Cupriavidus necator H16_A1917 – Glutamine amidotransferase [Q0KAF3]

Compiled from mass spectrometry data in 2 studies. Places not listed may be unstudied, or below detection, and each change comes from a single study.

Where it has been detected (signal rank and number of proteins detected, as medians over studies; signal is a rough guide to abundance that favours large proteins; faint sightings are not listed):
cultured cells  no. 1200 of 3100 (2 studies, 1200 to 1300)

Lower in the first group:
Cupriavidus necator H16 cells from substrate-limited chemostats | dilution rate 0.25 per h vs 0.05 per h, both fructose-limited | 3.1x (n=4)
Cupriavidus necator H16 cells from substrate-limited chemostats | dilution rate 0.25 per h vs 0.05 per h, both formate-limited | 5.3x (n=4)